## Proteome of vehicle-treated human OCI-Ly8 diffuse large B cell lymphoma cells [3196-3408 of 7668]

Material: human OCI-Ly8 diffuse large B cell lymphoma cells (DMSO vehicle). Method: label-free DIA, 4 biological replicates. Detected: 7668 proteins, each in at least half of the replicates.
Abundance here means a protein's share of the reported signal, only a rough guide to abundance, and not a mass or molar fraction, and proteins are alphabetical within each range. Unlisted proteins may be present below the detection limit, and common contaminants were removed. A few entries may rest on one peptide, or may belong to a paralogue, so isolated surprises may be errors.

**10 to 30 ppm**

| gene | description |
| --- | --- |
| ABCB8/ABCB10/TAP2 | Mitochondrial potassium channel ATP-binding subunit |
| ABL1/ABL2 | Tyrosine-protein kinase ABL1 |
| ABLIM1 | Actin-binding LIM protein 1 |
| ACBD3 | Golgi resident protein GCP60 |
| ACYP2 | Acylphosphatase-2 |
| AFDN | Afadin |
| AIFM2 | Ferroptosis suppressor protein 1 |
| AKAP11 | A-kinase anchor protein 11 |
| AKR7A2/AKR7L | Aflatoxin B1 aldehyde reductase member 2 |
| ANAPC4 | Anaphase-promoting complex subunit 4 |
| ANKRD44 | Serine/threonine-protein phosphatase 6 regulatory ankyrin repeat subunit B |
| APOO | MICOS complex subunit MIC26 |
| APOOL | MICOS complex subunit MIC27 |
| ARAP1 | Arf-GAP with Rho-GAP domain, ANK repeat and PH domain-containing protein 1 |
| ARFIP1 | Arfaptin-1 |
| ARIH1 | E3 ubiquitin-protein ligase ARIH1 |
| ARL2 | ADP-ribosylation factor-like protein 2 |
| ARMC8 | Armadillo repeat-containing protein 8 |
| ASCC1 | Activating signal cointegrator 1 complex subunit 1 |
| ATP1A3 | Sodium/potassium-transporting ATPase subunit alpha-3 |
| ATP6V1H | V-type proton ATPase subunit H |
| ATR | Serine/threonine-protein kinase ATR |
| BAG3 | BAG family molecular chaperone regulator 3 |
| BAZ1A | Bromodomain adjacent to zinc finger domain protein 1A |
| BDH2 | Dehydrogenase/reductase SDR family member 6 |
| BNIP1 | Vesicle transport protein SEC20 |
| BPTF | Nucleosome-remodeling factor subunit BPTF |
| C1orf52 | UPF0690 protein C1orf52 |
| CASP6 | Caspase-6 |
| CASP7 | Caspase-7 |
| CBL | E3 ubiquitin-protein ligase CBL |
| CCDC18 | Coiled-coil domain-containing protein 18 |
| CCNK | Cyclin-K |
| CCS | Copper chaperone for superoxide dismutase |
| CCZ1B/CCZ1 | Vacuolar fusion protein CCZ1 homolog B |
| CDC27 | Cell division cycle protein 27 homolog |
| CDK12 | Cyclin-dependent kinase 12 |
| CDK5 | Cyclin-dependent kinase 5 |
| CENPF | Centromere protein F |
| CHCHD1 | Small ribosomal subunit protein mS37 |
| CHEK2 | Serine/threonine-protein kinase Chk2 |
| CHMP3 | Charged multivesicular body protein 3 |
| CMTR1 | Cap-specific mRNA (nucleoside-2'-O-)-methyltransferase 1 |
| CNOT10 | CCR4-NOT transcription complex subunit 10 |
| COG2 | Conserved oligomeric Golgi complex subunit 2 |
| COMMD1 | COMM domain-containing protein 1 |
| COMMD9 | COMM domain-containing protein 9 |
| COQ5 | 2-methoxy-6-polyprenyl-1,4-benzoquinol methylase, mitochondrial |
| COX7B | Cytochrome c oxidase subunit 7B, mitochondrial |
| CPNE1 | Copine-1 |
| CPSF2 | Cleavage and polyadenylation specificity factor subunit 2 |
| CPT2 | Carnitine O-palmitoyltransferase 2, mitochondrial |
| CPVL | Probable serine carboxypeptidase CPVL |
| CRBN | Protein cereblon |
| CRNKL1 | Crooked neck-like protein 1 |
| CYBC1 | Cytochrome b-245 chaperone 1 |
| DAAM1 | Disheveled-associated activator of morphogenesis 1 |
| DBT | Lipoamide acyltransferase component of branched-chain alpha-keto acid dehydrogenase complex, mitochondrial |
| DDX31 | ATP-dependent DNA helicase DDX31 |
| DHX37 | Probable ATP-dependent RNA helicase DHX37 |
| DIP2A/DIP2C | Disco-interacting protein 2 homolog A |
| DNAJB6 | DnaJ homolog subfamily B member 6 |
| DNASE2 | Deoxyribonuclease-2-alpha |
| DTD1 | D-aminoacyl-tRNA deacylase 1 |
| EEF1AKMT4/EEF1AKMT4-ECE2 | EEF1A lysine methyltransferase 4 |
| EI24 | Etoposide-induced protein 2.4 homolog |
| EIF4E2 | Eukaryotic translation initiation factor 4E type 2 |
| EIF4G3 | Eukaryotic translation initiation factor 4 gamma 3 |
| EIPR1 | EARP and GARP complex-interacting protein 1 |
| ELOA | Elongin-A |
| ELP4 | Elongator complex protein 4 |
| EMC2 | ER membrane protein complex subunit 2 |
| EP300/CREBBP | Histone acetyltransferase p300 |
| ERAL1 | GTPase Era, mitochondrial |
| EXOC3 | Exocyst complex component 3 |
| FANCI | Fanconi anemia group I protein |
| FLOT1 | Flotillin-1 |
| FOXP1 | Forkhead box protein P1 |
| FOXRED1 | FAD-dependent oxidoreductase domain-containing protein 1 |
| GDI1 | Rab GDP dissociation inhibitor alpha |
| GEMIN8 | Gem-associated protein 8 |
| GIT1 | ARF GTPase-activating protein GIT1 |
| GLA | Alpha-galactosidase A |
| GLE1 | mRNA export factor GLE1 |
| GLMN | Glomulin |
| GMNN | Geminin |
| GMPPB | Mannose-1-phosphate guanylyltransferase catalytic subunit beta |
| GNG5 | Guanine nucleotide-binding protein G(I)/G(S)/G(O) subunit gamma-5 |
| GTF3C2 | General transcription factor 3C polypeptide 2 |
| GTPBP1 | GTP-binding protein 1 |
| GTPBP10 | GTP-binding protein 10 |
| GYS1/GYS2 | Glycogen [starch] synthase, muscle |
| H2BC12L/H2BC11 | Histone H2B type F-S |
| HDAC7 | Histone deacetylase 7 |
| HELZ | Probable helicase with zinc finger domain |
| HGH1 | Protein HGH1 homolog |
| HINT3 | Adenosine 5'-monophosphoramidase HINT3 |
| HPS5 | BLOC-2 complex member HPS5 |
| KEAP1 | Kelch-like ECH-associated protein 1 |
| KIF20A | Kinesin-like protein KIF20A |
| KIFBP | KIF-binding protein |
| LGALS3BP | Galectin-3-binding protein |
| LGMN | Legumain |
| LRRC57 | Leucine-rich repeat-containing protein 57 |
| LSM14B | Protein LSM14 homolog B |
| MACROD1 | ADP-ribose glycohydrolase MACROD1 |
| MALSU1 | Mitochondrial assembly of ribosomal large subunit protein 1 |
| MAP3K20 | Mitogen-activated protein kinase kinase kinase 20 |
| MAPK3 | Mitogen-activated protein kinase 3 |
| MEAF6 | Chromatin modification-related protein MEAF6 |
| MED20 | Mediator of RNA polymerase II transcription subunit 20 |
| MIA3 | Transport and Golgi organization protein 1 homolog |
| MMTAG2 | Multiple myeloma tumor-associated protein 2 |
| MMUT | Methylmalonyl-CoA mutase, mitochondrial |
| MORC2 | ATPase MORC2 |
| MRM1 | rRNA methyltransferase 1, mitochondrial |
| MRPL40 | Large ribosomal subunit protein mL40 |
| MRPL50 | Large ribosomal subunit protein mL50 |
| MSTO1 | Protein misato homolog 1 |
| MTA3 | Metastasis-associated protein MTA3 |
| MTPN | Myotrophin |
| MYG1 | MYG1 exonuclease |
| NAA30 | N-alpha-acetyltransferase 30 |
| NAA40 | N-alpha-acetyltransferase 40 |
| NCK1 | SH2/SH3 adapter protein NCK1 |
| NFKBIB | NF-kappa-B inhibitor beta |
| NFYB | Nuclear transcription factor Y subunit beta |
| NOP9 | Nucleolar protein 9 |
| NRF1 | Nuclear respiratory factor 1 |
| NUDT19 | Acyl-coenzyme A diphosphatase NUDT19 |
| NUDT2 | Bis(5'-nucleosyl)-tetraphosphatase [asymmetrical] |
| NUP43 | Nucleoporin Nup43 |
| NVL | Nuclear valosin-containing protein-like |
| OSBPL9 | Oxysterol-binding protein-related protein 9 |
| OSTC | Oligosaccharyltransferase complex subunit OSTC |
| PAXIP1 | PAX-interacting protein 1 |
| PBK | Lymphokine-activated killer T-cell-originated protein kinase |
| PDIA5 | Protein disulfide-isomerase A5 |
| PHF3 | PHD finger protein 3 |
| PI4KB | Phosphatidylinositol 4-kinase beta |
| PINX1 | PIN2/TERF1-interacting telomerase inhibitor 1 |
| POLE | DNA polymerase epsilon catalytic subunit A |
| POLR2D | DNA-directed RNA polymerase II subunit RPB4 |
| POLR2I | DNA-directed RNA polymerase II subunit RPB9 |
| POU2F2 | POU domain, class 2, transcription factor 2 |
| PRKCB | Protein kinase C beta type |
| PRKCI | Protein kinase C iota type |
| PUM2 | Pumilio homolog 2 |
| RAD1 | Cell cycle checkpoint protein RAD1 |
| RASSF6 | Ras association domain-containing protein 6 |
| RBBP5 | Retinoblastoma-binding protein 5 |
| RBM42 | RNA-binding protein 42 |
| RBM7 | RNA-binding protein 7 |
| RINT1 | RAD50-interacting protein 1 |
| RNF213 | E3 ubiquitin-protein ligase RNF213 |
| RPP14 | Ribonuclease P protein subunit p14 |
| RPP25L | Ribonuclease P protein subunit p25-like protein |
| RSBN1L | Lysine-specific demethylase RSBN1L |
| SCPEP1 | Retinoid-inducible serine carboxypeptidase |
| SCYL1 | N-terminal kinase-like protein |
| SDF2 | Stromal cell-derived factor 2 |
| SETD2 | Histone-lysine N-methyltransferase SETD2 |
| SFXN2 | Sideroflexin-2 |
| SLC30A9 | Proton-coupled zinc antiporter SLC30A9, mitochondrial |
| SLC38A1 | Sodium-coupled neutral amino acid symporter 1 |
| SNAPC5 | snRNA-activating protein complex subunit 5 |
| SORL1 | Sortilin-related receptor |
| SP140L/SP100 | Nuclear body protein SP140-like protein |
| SPINT2 | Kunitz-type protease inhibitor 2 |
| SPTY2D1 | Protein SPT2 homolog |
| SRPK2 | SRSF protein kinase 2 |
| STK38 | Serine/threonine-protein kinase 38 |
| STK39 | STE20/SPS1-related proline-alanine-rich protein kinase |
| STX5 | Syntaxin-5 |
| SYNGR1 | Synaptogyrin-1 |
| TANGO6 | Transport and Golgi organization protein 6 homolog |
| TBC1D1 | TBC1 domain family member 1 |
| TFCP2/UBP1 | Alpha-globin transcription factor CP2 |
| TFEB/MITF | Transcription factor EB |
| THOC5 | THO complex subunit 5 |
| TIMM10 | Mitochondrial import inner membrane translocase subunit Tim10 |
| TIMM13 | Mitochondrial import inner membrane translocase subunit Tim13 |
| TIMMDC1 | Complex I assembly factor TIMMDC1, mitochondrial |
| TMED4 | Transmembrane emp24 domain-containing protein 4 |
| TMEM11 | Transmembrane protein 11, mitochondrial |
| TONSL | Tonsoku-like protein |
| TP53BP1 | TP53-binding protein 1 |
| TP53I11 | Tumor protein p53-inducible protein 11 |
| TRAF2 | TNF receptor-associated factor 2 |
| TRMT11 | tRNA (guanine(10)-N(2))-methyltransferase TRMT11 |
| TRNAU1AP | tRNA selenocysteine 1-associated protein 1 |
| TRUB2 | Pseudouridylate synthase TRUB2, mitochondrial |
| TTF2 | Transcription termination factor 2 |
| TXLNG | Gamma-taxilin |
| UBE2E2/UBE2E3/UBE2E1 | Ubiquitin-conjugating enzyme E2 E2 |
| UBXN7 | UBX domain-containing protein 7 |
| UIMC1 | BRCA1-A complex subunit RAP80 |
| USP36 | Ubiquitin carboxyl-terminal hydrolase 36 |
| VPS13A | Intermembrane lipid transfer protein VPS13A |
| VPS33A | Vacuolar protein sorting-associated protein 33A |
| WAC | WW domain-containing adapter protein with coiled-coil |
| WAPL | Wings apart-like protein homolog |
| WDR26 | WD repeat-containing protein 26 |
| WDR74 | WD repeat-containing protein 74 |
| WDR75 | WD repeat-containing protein 75 |
| XPR1 | Solute carrier family 53 member 1 |
| YTHDF1 | YTH domain-containing family protein 1 |
| ZC3H12D | Probable ribonuclease ZC3H12D |
| ZHX2 | Zinc fingers and homeoboxes protein 2 |
| ZMYM4 | Zinc finger MYM-type protein 4 |
| ZNF24 | Zinc finger protein 24 |
| ZNF384 | Zinc finger protein 384 |
| ZNF706 | Zinc finger protein 706 |